== Proteome of PMA-differentiated human THP-1 macrophages (rows 1–206 of 4760) ==

THP-1 is a human monocytic leukaemia cell line that can be differentiated into macrophage-like cells with phorbol 12-myristate 13-acetate (PMA), a protein kinase C activator. These PMA-differentiated cells were used as the unpolarized (M0) macrophage state. Whole-cell lysates were analysed by label-free mass spectrometry.

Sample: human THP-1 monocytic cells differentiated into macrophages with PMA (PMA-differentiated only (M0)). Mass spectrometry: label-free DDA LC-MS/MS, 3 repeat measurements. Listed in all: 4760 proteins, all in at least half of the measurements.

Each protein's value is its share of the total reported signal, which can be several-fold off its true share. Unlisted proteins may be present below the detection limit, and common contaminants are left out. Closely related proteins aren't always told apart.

• ACTG1, Actin, cytoplasmic 2; 9.4%
• CAP1, Adenylyl cyclase-associated protein 1; 4.5%
• H4C1, Histone H4; 2.9%
• EEF1A1, Elongation factor 1-alpha 1; 2.1%
• H2AX, Histone H2AX; 1.8%
• H3C1, Histone H3.1; 1.6%
• H2BC21, Histone H2B type 2-E; 1.4%
• HSP90AB1, Heat shock protein HSP 90-beta; 1.4%
• HSPA8, Heat shock cognate 71 kDa protein; 0.92%
• ENO1, Alpha-enolase; 0.91%
• ALDOA, Fructose-bisphosphate aldolase A; 0.81%
• VIM, Vimentin; 0.8%
• TUBB4B, Tubulin beta-4B chain; 0.74%
• PPIA, Peptidyl-prolyl cis-trans isomerase A; 0.72%
• PKM, Pyruvate kinase PKM; 0.71%
• HSPA5, Endoplasmic reticulum chaperone BiP; 0.67%
• GSN, Gelsolin; 0.63%
• HNRNPA2B1, Heterogeneous nuclear ribonucleoproteins A2/B1; 0.61%
• CFL1, Cofilin-1; 0.61%
• TUBA1C, Tubulin alpha-1C chain; 0.59%
• MYH9, Myosin-9; 0.58%
• H2AC25, Histone H2A type 3; 0.53%
• P4HB, Protein disulfide-isomerase; 0.51%
• GAPDH, Glyceraldehyde-3-phosphate dehydrogenase; 0.51%
• PGK1, Phosphoglycerate kinase 1; 0.5%
• LGALS1, Galectin-1; 0.45%
• RPS27A, Ubiquitin-ribosomal protein eS31 fusion protein; 0.44%
• MSN, Moesin; 0.44%
• CA2, Carbonic anhydrase 2; 0.43%
• HSPD1, 60 kDa heat shock protein, mitochondrial; 0.42%
• LMNA, Prelamin-A/C; 0.41%
• HNRNPU, Heterogeneous nuclear ribonucleoprotein U; 0.41%
• LCP1, Plastin-2; 0.41%
• CALR, Calreticulin; 0.41%
• PFN1, Profilin-1; 0.4%
• HNRNPK, Heterogeneous nuclear ribonucleoprotein K; 0.39%
• PDIA3, Protein disulfide-isomerase A3; 0.38%
• EEF2, Elongation factor 2; 0.38%
• AHNAK, Neuroblast differentiation-associated protein AHNAK; 0.37%
• FABP5, Fatty acid-binding protein 5; 0.36%
• HSP90B1, Endoplasmin; 0.36%
• H2BC18, Histone H2B type 2-F; 0.34%
• TLN1, Talin-1; 0.34%
• ACTN1, Alpha-actinin-1; 0.34%
• NCL, Nucleolin; 0.33%
• CLIC1, Chloride intracellular channel protein 1; 0.3%
• CAT, Catalase; 0.3%
• ATP5F1B, ATP synthase F(1) complex subunit beta, mitochondrial; 0.28%
• HSPB1, Heat shock protein beta-1; 0.28%
• HSP90AA1, Heat shock protein HSP 90-alpha; 0.28%
• H1-3, Histone H1.3; 0.27%
• NPM1, Nucleophosmin; 0.27%
• CLTC, Clathrin heavy chain 1; 0.27%
• LDHB, L-lactate dehydrogenase B chain; 0.25%
• GLO1, Lactoylglutathione lyase; 0.25%
• TAGLN2, Transgelin-2; 0.24%
• ANXA5, Annexin A5; 0.24%
• HNRNPA1, Heterogeneous nuclear ribonucleoprotein A1; 0.24%
• LDHA, L-lactate dehydrogenase A chain; 0.24%
• ATP5F1A, ATP synthase F(1) complex subunit alpha, mitochondrial; 0.24%
• PRDX1, Peroxiredoxin-1; 0.23%
• YWHAE, 14-3-3 protein epsilon; 0.22%
• MDH2, Malate dehydrogenase, mitochondrial; 0.21%
• ANXA2, Annexin A2; 0.21%
• ACADM, Medium-chain specific acyl-CoA dehydrogenase, mitochondrial; 0.21%
• FASN, Fatty acid synthase; 0.21%
• SYNCRIP, Heterogeneous nuclear ribonucleoprotein Q; 0.21%
• IQGAP1, Ras GTPase-activating-like protein IQGAP1; 0.2%
• PRKDC, DNA-dependent protein kinase catalytic subunit; 0.2%
• YWHAZ, 14-3-3 protein zeta/delta; 0.2%
• HSPE1, 10 kDa heat shock protein, mitochondrial; 0.2%
• HNRNPA3, Heterogeneous nuclear ribonucleoprotein A3; 0.2%
• H1-5, Histone H1.5; 0.19%
• RNH1, Ribonuclease inhibitor; 0.19%
• ACTR3, Actin-related protein 3; 0.19%
• HNRNPM, Heterogeneous nuclear ribonucleoprotein M; 0.18%
• ITGB2, Integrin beta-2; 0.18%
• HNRNPH1, Heterogeneous nuclear ribonucleoprotein H; 0.18%
• PPIB, Peptidyl-prolyl cis-trans isomerase B; 0.18%
• GDI2, Rab GDP dissociation inhibitor beta; 0.17%
• TRIM4, E3 ubiquitin-protein ligase TRIM4; 0.17%
• RPS3, Small ribosomal subunit protein uS3; 0.17%
• VCP, Transitional endoplasmic reticulum ATPase; 0.17%
• HNRNPC, Heterogeneous nuclear ribonucleoproteins C1/C2; 0.17%
• ACTN4, Alpha-actinin-4; 0.17%
• PGAM1, Phosphoglycerate mutase 1; 0.17%
• NME2, Nucleoside diphosphate kinase B; 0.16%
• CAPG, Macrophage-capping protein; 0.16%
• CORO1A, Coronin-1A; 0.16%
• CANX, Calnexin; 0.16%
• RPS4X, Small ribosomal subunit protein eS4, X isoform; 0.16%
• SLC25A6, ADP/ATP translocase 3; 0.16%
• PDIA6, Protein disulfide-isomerase A6; 0.15%
• DYNC1H1, Cytoplasmic dynein 1 heavy chain 1; 0.15%
• DHX9, ATP-dependent RNA helicase A; 0.15%
• WDR1, WD repeat-containing protein 1; 0.15%
• CCT2, T-complex protein 1 subunit beta; 0.15%
• HSPA9, Stress-70 protein, mitochondrial; 0.14%
• FERMT3, Fermitin family homolog 3; 0.14%
• RPS3A, Small ribosomal subunit protein eS1; 0.14%
• PTBP1, Polypyrimidine tract-binding protein 1; 0.14%
• SFPQ, Splicing factor, proline- and glutamine-rich; 0.14%
• TPI1, Triosephosphate isomerase; 0.14%
• XRCC6, X-ray repair cross-complementing protein 6; 0.14%
• LMNB1, Lamin-B1; 0.13%
• ARHGDIB, Rho GDP-dissociation inhibitor 2; 0.13%
• DDX17, Probable ATP-dependent RNA helicase DDX17; 0.13%
• CCT3, T-complex protein 1 subunit gamma; 0.13%
• CCT8, T-complex protein 1 subunit theta; 0.13%
• HMGA1, High mobility group protein HMG-I/HMG-Y; 0.13%
• RPL7A, Large ribosomal subunit protein eL8; 0.13%
• MDH1, Malate dehydrogenase, cytoplasmic; 0.13%
• STIP1, Stress-induced-phosphoprotein 1; 0.13%
• PARP1, Poly [ADP-ribose] polymerase 1; 0.13%
• CCT5, T-complex protein 1 subunit epsilon; 0.13%
• GSTP1, Glutathione S-transferase P; 0.12%
• MYL6, Myosin light polypeptide 6; 0.12%
• CES1, Liver carboxylesterase 1; 0.12%
• EPRS1, Bifunctional glutamate/proline--tRNA ligase; 0.12%
• SAMHD1, Deoxynucleoside triphosphate triphosphohydrolase SAMHD1; 0.12%
• EEF1G, Elongation factor 1-gamma; 0.12%
• ARPC2, Actin-related protein 2/3 complex subunit 2; 0.12%
• TPM3, Tropomyosin alpha-3 chain; 0.12%
• HMGB1, High mobility group protein B1; 0.12%
• RACK1, Small ribosomal subunit protein RACK1; 0.12%
• RPN1, Dolichyl-diphosphooligosaccharide--protein glycosyltransferase subunit 1; 0.12%
• CALM3, Calmodulin-3; 0.11%
• RPL3, Large ribosomal subunit protein uL3; 0.11%
• ARF3, ADP-ribosylation factor 3; 0.11%
• TCP1, T-complex protein 1 subunit alpha; 0.11%
• S100A4, Protein S100-A4; 0.11%
• RAN, GTP-binding nuclear protein Ran; 0.11%
• HADHA, Trifunctional enzyme subunit alpha, mitochondrial; 0.11%
• RPL4, Large ribosomal subunit protein uL4; 0.11%
• VDAC1, Non-selective voltage-gated ion channel VDAC1; 0.11%
• PRDX6, Peroxiredoxin-6; 0.11%
• CSTB, Cystatin-B; 0.11%
• ANXA6, Annexin A6; 0.11%
• GANAB, Neutral alpha-glucosidase AB; 0.11%
• TALDO1, Transaldolase; 0.11%
• PABPC4, Polyadenylate-binding protein 4; 0.11%
• HNRNPD, Heterogeneous nuclear ribonucleoprotein D0; 0.11%
• YBX1, Y-box-binding protein 1; 0.11%
• PARK7, Parkinson disease protein 7; 0.11%
• UBA1, Ubiquitin-like modifier-activating enzyme 1; 0.11%
• CTPS1, CTP synthase 1; 0.11%
• S100A11, Protein S100-A11; 0.11%
• ANXA4, Annexin A4; 0.11%
• CTSG, Cathepsin G; 0.11%
• RPS8, Small ribosomal subunit protein eS8; 0.11%
• RPS2, Small ribosomal subunit protein uS5; 0.11%
• CCT6A, T-complex protein 1 subunit zeta; 0.11%
• ANXA1, Annexin A1; 0.1%
• LAP3, Cytosol aminopeptidase; 0.1%
• RPLP0, Large ribosomal subunit protein uL10; 0.1%
• XRCC5, X-ray repair cross-complementing protein 5; 0.1%
• MIF, Macrophage migration inhibitory factor; 0.1%
• RPSA, Small ribosomal subunit protein uS2; 0.1%
• PLEC, Plectin; 0.1%
• PNP, Purine nucleoside phosphorylase; 0.099%
• YWHAB, 14-3-3 protein beta/alpha; 0.099%
• CAPZA1, F-actin-capping protein subunit alpha-1; 0.098%
• PGD, 6-phosphogluconate dehydrogenase, decarboxylating; 0.097%
• FUS, RNA-binding protein FUS; 0.097%
• RAC2, Ras-related C3 botulinum toxin substrate 2; 0.096%
• FABP4, Fatty acid-binding protein, adipocyte; 0.095%
• TUBB, Tubulin beta chain; 0.095%
• RPS12, Small ribosomal subunit protein eS12; 0.094%
• HNRNPDL, Heterogeneous nuclear ribonucleoprotein D-like; 0.094%
• CCT7, T-complex protein 1 subunit eta; 0.093%
• MACROH2A1, Core histone macro-H2A.1; 0.093%
• HNRNPL, Heterogeneous nuclear ribonucleoprotein L; 0.093%
• TXN, Thioredoxin; 0.092%
• RPL6, Large ribosomal subunit protein eL6; 0.091%
• RPS9, Small ribosomal subunit protein uS4; 0.091%
• CCT4, T-complex protein 1 subunit delta; 0.091%
• RPL7, Large ribosomal subunit protein uL30; 0.091%
• RPL5, Large ribosomal subunit protein uL18; 0.091%
• DDX39A, ATP-dependent RNA helicase DDX39A; 0.091%
• HYOU1, Hypoxia up-regulated protein 1; 0.09%
• TPM4, Tropomyosin alpha-4 chain; 0.089%
• RPLP2, Large ribosomal subunit protein P2; 0.089%
• HSPA4, Heat shock 70 kDa protein 4; 0.089%
• EIF4A2, Eukaryotic initiation factor 4A-II; 0.089%
• PCBP1, Poly(rC)-binding protein 1; 0.088%
• PLIN3, Perilipin-3; 0.086%
• ARPC1B, Actin-related protein 2/3 complex subunit 1B; 0.086%
• HCLS1, Hematopoietic lineage cell-specific protein; 0.085%
• DPYSL2, Dihydropyrimidinase-related protein 2; 0.085%
• HMGB2, High mobility group protein B2; 0.084%
• RPS14, Small ribosomal subunit protein uS11; 0.084%
• ACTR2, Actin-related protein 2; 0.084%
• ACLY, ATP-citrate synthase; 0.083%
• VARS1, Valine--tRNA ligase; 0.083%
• PDIA4, Protein disulfide-isomerase A4; 0.083%
• ZYX, Zyxin; 0.083%
• ALDOC, Fructose-bisphosphate aldolase C; 0.082%
• RPL23A, Large ribosomal subunit protein uL23; 0.081%
• PRKCSH, Glucosidase 2 subunit beta; 0.08%
• HDGF, Hepatoma-derived growth factor; 0.08%
• COTL1, Coactosin-like protein; 0.08%
• RPS16, Small ribosomal subunit protein uS9; 0.079%
• RPS18, Small ribosomal subunit protein uS13; 0.079%
• TKT, Transketolase; 0.079%
• AK2, Adenylate kinase 2, mitochondrial; 0.079%
• ERP29, Endoplasmic reticulum resident protein 29; 0.078%

Cytoplasmic actin (ACTG1) leads the list, followed by the actin-regulatory protein CAP1, histones and translation factors. Other actin-cytoskeleton regulators, such as gelsolin, cofilin-1, profilin-1, moesin and plastin-2 (LCP1), are prominent, as expected for adherent, spreading macrophage-like cells. The lipid chaperone FABP5, which is abundant in macrophages, also ranks high. The replicates are repeat injections of one pooled lysate, so they do not capture variation between cultures.